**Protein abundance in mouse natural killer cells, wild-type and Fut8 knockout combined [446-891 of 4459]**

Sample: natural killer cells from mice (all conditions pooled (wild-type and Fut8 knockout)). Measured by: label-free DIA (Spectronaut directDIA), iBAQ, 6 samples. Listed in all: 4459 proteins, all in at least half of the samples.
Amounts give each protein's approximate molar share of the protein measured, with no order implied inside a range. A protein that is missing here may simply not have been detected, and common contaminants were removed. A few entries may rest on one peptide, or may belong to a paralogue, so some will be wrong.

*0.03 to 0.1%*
* Acp1 [Q9D358]
* Actc1 [P68033]
* Ak2 [Q9WTP6]
* Aldh18a1 [Q9Z110]
* Anxa4 [P97429]
* Apex1 [P28352]
* Aprt [P08030]
* Arpc5l [Q9D898]
* Arpp19 [P56212]
* Atp5f1d [Q9D3D9]
* Blvra [Q9CY64]
* Calu [O35887]
* Chmp4b [Q9D8B3]
* Clic4 [Q9QYB1]
* Coro1c [Q9WUM4]
* Cstb [Q62426]
* Dcps [Q9DAR7]
* Ddt [O35215]
* Dock2 [Q8C3J5]
* Eif3e [P60229]
* Erp29 [P57759]
* Erp44 [Q9D1Q6]
* G6pdx [Q00612]
* Galk1 [Q9R0N0]
* Glipr2 [Q9CYL5]
* Gm12728 [V9GXC1]
* Gm5901 [A0A1B0GSF8]
* Gmfb [Q9CQI3]
* Hnrnpul2 [Q00PI9]
* Hsd17b12 [O70503]
* Hspa2 [P17156]
* Ifitm1 [Q9D103]
* Impa1 [Q924B0]
* Macroh2a2 [Q8CCK0]
* Mapk1 [P63085]
* Mcm5 [P49718]
* Mthfd1 [Q922D8]
* Ndufa5 [Q9CPP6]
* Ndufb10 [Q9DCS9]
* Nop56 [Q9D6Z1]
* Nucb1 [Q02819]
* Oxct1 [Q9D0K2]
* Plek [Q9JHK5]
* Prdx3 [P20108]
* Psmc3 [O88685]
* Psmc5 [P62196]
* Psmd13 [Q9WVJ2]
* Psmd3 [P14685]
* Psmd6 [Q99JI4]
* Rab27a [Q9ERI2]
* Rad23b [P54728]
* Rcc2 [Q8BK67]
* Rhog [P84096]
* Rpl22l1 [Q9D7S7]
* Rras2 [P62071]
* Rtcb [Q99LF4]
* S100a11 [P50543]
* Sar1a [Q99JZ4]
* Sarnp [Q9D1J3]
* Sdha [Q8K2B3]
* Sdhb [Q9CQA3]
* Skp1 [Q9WTX5]
* Sod2 [P09671]
* Sqstm1 [Q64337]
* Tfrc [Q62351]
* Tmed5 [Q9CXE7]
* Tmpo [Q61029]
* Tmsb4x [P20065]
* Trim28 [Q62318]
* Tufm [Q8BFR5]
* Ube2m [P61082]
* Uqcrc1 [Q9CZ13]
* Vapa [Q9WV55]
* Was [P70315]
* Yars [A2A7S7]
* Ybx3 [Q9JKB3]

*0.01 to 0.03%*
* Aacs [Q9D2R0]
* Aars1 [Q8BGQ7]
* Acaa1a [Q921H8]
* Acaa2 [Q8BWT1]
* Acads [Q07417]
* Acap1 [Q8K2H4]
* Acat2 [Q8CAY6]
* Acly [Q3V117]
* Acot13 [Q9CQR4]
* Acot9 [Q9R0X4]
* Acsf2 [Q8VCW8]
* Actb [P60710]
* Actl6a [Q9Z2N8]
* Actr1b [Q8R5C5]
* Adh5 [P28474]
* Adsl [P54822]
* Adss2 [P46664]
* Ahnak [E9Q616]
* Ahsa1 [Q8BK64]
* Aimp2 [Q8R010]
* Aip [O08915]
* Ak3 [Q9WTP7]
* Akr1a1 [Q9JII6]
* Alad [P10518]
* Aldh9a1 [Q9JLJ2]
* Ap1m1 [P35585]
* Ap2b1 [Q9DBG3]
* Api5 [O35841]
* Apobec3 [Q99J72]
* Arcn1 [Q5XJY5]
* Arf5 [P84084]
* Arl1 [P61211]
* Arrb2 [Q91YI4]
* Asns [Q61024]
* Atad3a [Q925I1]
* Atp1b1 [P14094]
* Atp2a3 [B1ATS5]
* Atp6v1a [P50516]
* Atp6v1b2 [P62814]
* Atp6v1e1 [P50518]
* Atp6v1g1 [Q9CR51]
* B4galnt1 [Q09200]
* Bcap31 [Q61335]
* Blmh [Q8R016]
* Bola1 [Q9D8S9]
* Bud31 [Q6PGH1]
* Cacybp [Q9CXW3]
* Cand1 [Q6ZQ38]
* Cat [P24270]
* Cdc37 [Q61081]
* Chmp2a [Q9DB34]
* Chordc1 [Q9D1P4]
* Cisd1 [Q91WS0]
* Clec2d [Q91V08]
* Cnn2 [Q08093]
* Colgalt1 [Q8K297]
* Copa [Q8CIE6]
* Copb1 [Q9JIF7]
* Copb2 [O55029]
* Cope [O89079]
* Cops2 [P61202]
* Cops4 [O88544]
* Copz1 [P61924]
* Coro1b [Q9WUM3]
* Cpne1 [Q8C166]
* Crkl [P47941]
* Csk [P41241]
* Csnk2a1 [Q60737]
* Ctsg [P28293]
* Ctsw [P56203]
* Cyb5r3 [Q9DCN2]
* Cyc1 [Q9D0M3]
* Cyp51a1 [Q8K0C4]
* Dad1 [P61804]
* Dbnl [Q62418]
* Dctn2 [Q99KJ8]
* Ddb1 [Q3U1J4]
* Ddx1 [Q91VR5]
* Ddx21 [Q9JIK5]
* Ddx39a [Q8VDW0]
* Ddx6 [P54823]
* Decr1 [Q9CQ62]
* Dek [Q7TNV0]
* Dlat [Q8BMF4]
* Dld [O08749]
* Dlst [Q9D2G2]
* Dnajb11 [Q99KV1]
* Dnajc3 [Q91YW3]
* Dnm2 [P39054]
* Dpm1 [O70152]
* Dpp3 [Q99KK7]
* Dynll1 [P63168]
* Dynll2 [Q9D0M5]
* Dynlrb1 [P62627]
* Eci1 [P42125]
* Ehd1 [Q9WVK4]
* Ehd4 [Q9EQP2]
* Eif1 [P48024]
* Eif3c [Q8R1B4]
* Eif3d [O70194]
* Eif3g [Q9Z1D1]
* Eif3h [Q91WK2]
* Eif3i [Q9QZD9]
* Eif3k [Q9DBZ5]
* Eif3m [Q99JX4]
* Eif4b [Q8BGD9]
* Eif4e [P63073]
* Eif4h [Q9WUK2]
* Eif5 [P59325]
* Eif6 [O55135]
* Emd [O08579]
* Eprs1 [Q8CGC7]
* Erap1 [Q9EQH2]
* Etf1 [Q8BWY3]
* Ezr [P26040]
* Farsb [Q9WUA2]
* Fen1 [Q91Z50]
* Fh [P97807]
* Fis1 [Q9CQ92]
* Fkbp4 [P30416]
* Fkbp5 [Q64378]
* Fnbp1 [A2AQ43]
* Fth1 [P09528]
* Fyb1 [O35601]
* Gart [Q64737]
* Gimap9 [G3X987]
* Glo1 [Q9CPU0]
* Gm11214 [V9GX06]
* Gm3839 [S4R1W1]
* Gmfg [Q9ERL7]
* Gmps [Q3THK7]
* Gnb1 [P62874]
* Gnpda1 [O88958]
* Gps1 [G3UXW9]
* Gpx1 [P11352]
* Gspt1 [Q8R050]
* Gsto1 [O09131]
* H1-0 [P10922]
* H3c1 [P68433]
* Hars1 [Q61035]
* Hm13 [Q9D8V0]
* Hmgcs1 [Q8JZK9]
* Hnrnpa0 [Q9CX86]
* Hnrnpul1 [Q8VDM6]
* Hypk [Q9CR41]
* Iars1 [Q8BU30]
* Idh3b [Q91VA7]
* Idh3g [P70404]
* Idi1 [P58044]
* Ifi35 [Q9D8C4]
* Il2rb [P16297]
* Il2rg [P34902]
* Ilk [O55222]
* Immt [Q8CAQ8]
* Impa2 [Q91UZ5]
* Inpp5d [Q9ES52]
* Ipo5 [Q8BKC5]
* Isyna1 [Q9JHU9]
* Itgb1 [P09055]
* Jak1 [B1ASP2]
* Jpt1 [P97825]
* Kcnab2 [Q3UPV6]
* Khdrbs1 [Q60749]
* Klra1 [Q8MHR8]
* Lamp2 [P17047]
* Lars1 [Q8BMJ2]
* Lcp2 [Q60787]
* Lmna [P48678]
* Lnpep [Q8C129]
* Lonp1 [Q8CGK3]
* Lrrc8c [Q8R502]
* Lsm3 [P62311]
* Luc7l2 [Q7TNC4]
* Lypla2 [Q9WTL7]
* Map1lc3b [Q9CQV6]
* Mapk3 [Q63844]
* Mapre1 [Q61166]
* Mat2a [Q3THS6]
* Matr3 [Q8K310]
* Mcm2 [P97310]
* Mcm3 [P25206]
* Mcm4 [P49717]
* Mcm6 [P97311]
* Mcts1 [Q9DB27]
* Me2 [Q99KE1]
* Mesd [Q9ERE7]
* Mical1 [Q8VDP3]
* Mlec [Q6ZQI3]
* Mndal [D0QMC3]
* Mogs [Q80UM7]
* Mri1 [Q9CQT1]
* Mrpl12 [Q9DB15]
* Ms4a4b [Q9ES61]
* Mta2 [Q9R190]
* Mtap [Q9CQ65]
* Mtch2 [Q791V5]
* Mthfd1l [Q3V3R1]
* Mybbp1a [Q7TPV4]
* Myg1 [Q9JK81]
* Myl12a [D3YV37]
* Myo1g [Q5SUA5]
* Naa50 [Q6PGB6]
* Napa [Q9DB05]
* Ndufa10 [Q99LC3]
* Ndufa2 [Q9CQ75]
* Ndufa8 [Q9DCJ5]
* Ndufb11 [O09111]
* Ndufs2 [Q91WD5]
* Ndufs3 [Q9DCT2]
* Ndufs7 [Q9DC70]
* Ndufv2 [Q9D6J6]
* Nedd8 [P29595]
* Nherf1 [P70441]
* Nhp2 [Q9CRB2]
* Nmi [O35309]
* Nop10 [Q9CQS2]
* Npm3 [Q9CPP0]
* Nsdhl [Q9R1J0]
* Nsfl1c [Q9CZ44]
* Nsun2 [Q1HFZ0]
* Nudc [O35685]
* Nudcd2 [Q9CQ48]
* Nudt21 [Q9CQF3]
* Nudt5 [Q9JKX6]
* Nup62 [Q63850]
* Nutf2 [P61971]
* Ociad1 [Q9CRD0]
* Ogdh [Q60597]
* Ola1 [Q9CZ30]
* Osbpl3 [Q9DBS9]
* Ostc [Q78XF5]
* Pafah1b1 [P63005]
* Pafah1b2 [Q61206]
* Pdcd10 [Q8VE70]
* Pdcd4 [Q61823]
* Pdcd5 [P56812]
* Pdcd6 [P12815]
* Pdha1 [P35486]
* Pdlim1 [O70400]
* Pea15 [Q62048]
* Pfdn2 [O70591]
* Pgm1 [Q9D0F9]
* Pgrmc1 [O55022]
* Pgrmc2 [Q80UU9]
* Pin1 [Q9QUR7]
* Pitpna [P53810]
* Plp2 [Q9R1Q7]
* Plscr1 [Q9JJ00]
* Por [P37040]
* Ppid [Q9CR16]
* Ppm1g [Q61074]
* Ppp1r7 [Q3UM45]
* Prep [Q9QUR6]
* Prkacb [P68181]
* Prmt5 [A0A0R4J049]
* Prpf8 [Q99PV0]
* Prrc1 [Q3UPH1]
* Psmb6 [Q60692]
* Psmb7 [P70195]
* Psmb9 [P28076]
* Psmc1 [P62192]
* Psmc4 [P54775]
* Psmd1 [Q3TXS7]
* Psmd12 [Q9D8W5]
* Psmd14 [O35593]
* Psmd2 [Q8VDM4]
* Psmd7 [P26516]
* Psme3 [P61290]
* Pstpip1 [A0A0R4J0P5]
* Ptms [Q9D0J8]
* Ptpa [P58389]
* Ptpn18 [Q3V441]
* Puf60 [Q3UEB3]
* Pura [P42669]
* Pygb [Q8CI94]
* Pyhin1 [Q8BV49]
* Qars1 [Q8BML9]
* Rab10 [P61027]
* Rab1b [Q9D1G1]
* Rab21 [P35282]
* Rab6a [P35279]
* Rab8a [P55258]
* Rbbp4 [Q60972]
* Rbm14 [Q8C2Q3]
* Rbm39 [Q8VH51]
* Rbm8a [Q9CWZ3]
* Rer1 [Q9CQU3]
* Rigi [Q6Q899]
* Rnps1 [Q99M28]
* Rps27a [P62983]
* Rps6ka3 [P18654]
* Rsl1d1 [Q8BVY0]
* RTRAF [Q9CQE8]
* Sae1 [Q9R1T2]
* Samhd1 [Q60710]
* Sash3 [Q8K352]
* Sec13 [Q9D1M0]
* Sec22b [O08547]
* Sec23b [Q9D662]
* Sec61a1 [P61620]
* Sec61g [P60060]
* Serpinb1a [Q9D154]
* Serpinb6 [Q60854]
* Sf1 [D3YZC9]
* Sf3a1 [Q8K4Z5]
* Sf3b2 [Q3UJB0]
* Sf3b3 [Q921M3]
* Sfxn1 [Q99JR1]
* Sh3bp1 [P55194]
* Slc1a5 [Q9ESU7]
* Slc25a1 [Q8JZU2]
* Slc25a12 [Q8BH59]
* Smap2 [Q7TN29]
* Snrnp40 [Q6PE01]
* Snrpa [Q62189]
* Snrpb2 [Q9CQI7]
* Snrpe [E9PZG9]
* Snx1 [Q6NZD2]
* Snx5 [Q9D8U8]
* Sp100 [Q8C405]
* Srp14 [P16254]
* Srp9 [P49962]
* Srprb [P47758]
* Ssbp1 [Q8R2K3]
* Sting1 [Q3TBT3]
* Stk24 [Q99KH8]
* Stoml2 [Q99JB2]
* Strap [Q9Z1Z2]
* Stt3a [P46978]
* Suclg1 [Q9WUM5]
* Sugt1 [Q9CX34]
* Sun2 [Q8BJS4]
* Supt16 [G3X956]
* Surf4 [Q64310]
* Tap2 [P36371]
* Tars1 [Q9D0R2]
* Tbcb [Q9D1E6]
* Tcea1 [P10711]
* Tmem14c [Q9CQN6]
* Tmod3 [Q9JHJ0]
* Tmx1 [Q8VBT0]
* Tmx3 [Q8BXZ1]
* Tomm34 [Q9CYG7]
* Tomm40 [Q9QYA2]
* Top2b [Q64511]
* Tpp2 [Q64514]
* Trap1 [Q9CQN1]
* Tubb2a [Q7TMM9]
* Txndc12 [Q9CQU0]
* Txndc17 [Q9CQM5]
* Uap1l1 [Q3TW96]
* Uba2 [Q9Z1F9]
* Ubqln1 [Q8R317]
* Uchl3 [Q9JKB1]
* Uchl5 [Q9WUP7]
* Ufc1 [Q9CR09]
* Ufm1 [P61961]
* Uggt1 [Q6P5E4]
* Uqcrfs1 [Q9CR68]
* Uqcrh [P99028]
* Vps25 [Q9CQ80]
* Vps35 [Q9EQH3]
* Vwa5a [Q99KC8]
* Wars1 [P32921]
* Wdr77 [Q99J09]
* Wipf1 [Q8K1I7]
* Xpo1 [Q6P5F9]
* Ywhab [Q9CQV8]
* Zap70 [P43404]
* Zyx [Q62523]